**DUO1 – DASH complex subunit DUO1 in Saccharomyces cerevisiae [P53168]**

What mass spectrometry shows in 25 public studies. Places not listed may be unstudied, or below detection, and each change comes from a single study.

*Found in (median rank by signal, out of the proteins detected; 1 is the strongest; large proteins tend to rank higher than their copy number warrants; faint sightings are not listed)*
  cultured cells — #2000 of 3700 (20 studies, middle half 1600 to 2300)

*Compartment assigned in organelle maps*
  nucleus — yeast cells

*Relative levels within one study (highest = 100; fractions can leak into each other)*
  fractions of cultured cells: 78,000 g pellet 100, 1,000 g pellet 16, 24,000 g pellet 13, cytosol 11, down to 6,000 g pellet 3

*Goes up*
  Saccharomyces cerevisiae chemostat cultures at dilution rate 0.2 per hour | nitrogen limitation (C/N 30) vs carbon limitation | 1.5x (n=2)
  Saccharomyces cerevisiae chemostat cultures at dilution rate 0.2 per hour | nitrogen limitation (C/N 50) vs carbon limitation | 1.8x (n=2)
  Saccharomyces cerevisiae chemostat cultures at dilution rate 0.2 per hour | nitrogen limitation (C/N 115) vs carbon limitation | 1.7x (n=2)

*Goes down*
  Saccharomyces cerevisiae BY4741 yeast cells | spe1 deletion vs wild type, both under 6 h nitrogen starvation | quantified only in wild type (n=4)

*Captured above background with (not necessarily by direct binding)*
  TAP pull-downs from Saccharomyces cerevisiae BY4741 cells grown in YPD | Prp43-TAP pull-down vs untagged control pull-down | quantified only in Prp43-TAP (n=4)
  anti-FLAG pull-downs of Sgo1-6His-3FLAG from benomyl-arrested Saccharomyces cerevisiae cells vs anti-FLAG pull-downs of untagged Sgo1 from benomyl-arrested Saccharomyces cerevisiae cells | Sgo1-FLAG pull-down vs untagged control | 3.3x (n=5)

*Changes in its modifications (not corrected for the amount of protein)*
  S10 phosphorylation (P53168): Saccharomyces cerevisiae wild-type cells grown in synthetic dextrose complete medium | nitrogen starvation vs exponential growth, wild type | 2.2x lower (n=6)
  S2 phosphorylation (P53168): Saccharomyces cerevisiae wild-type cells grown in synthetic dextrose complete medium | nitrogen starvation vs exponential growth, wild type | 1.7x higher (n=6)
  S221 phosphorylation (P53168): W303 Saccharomyces cerevisiae cells synchronized in G1 with alpha factor and released | nocodazole mitotic arrest (90 min) vs early S-phase (30 min) after release from G1 | 1.5x higher (n=3)
  S225 phosphorylation (P53168): W303 Saccharomyces cerevisiae cells synchronized in G1 with alpha factor and released | nocodazole mitotic arrest (90 min) vs early S-phase (30 min) after release from G1 | 1.5x higher (n=3)
  T11 phosphorylation (P53168): Saccharomyces cerevisiae wild-type cells grown in synthetic dextrose complete medium | nitrogen starvation vs exponential growth, wild type | 2x lower (n=6)
  T30 phosphorylation (P53168): W303 Saccharomyces cerevisiae cells synchronized in G1 with alpha factor and released | nocodazole mitotic arrest (90 min) vs early S-phase (30 min) after release from G1 | 1.4x higher (n=3)
  T30 phosphorylation (P53168): Saccharomyces cerevisiae wild-type cells grown in synthetic dextrose complete medium | nitrogen starvation vs exponential growth, wild type | 2.3x lower (n=6)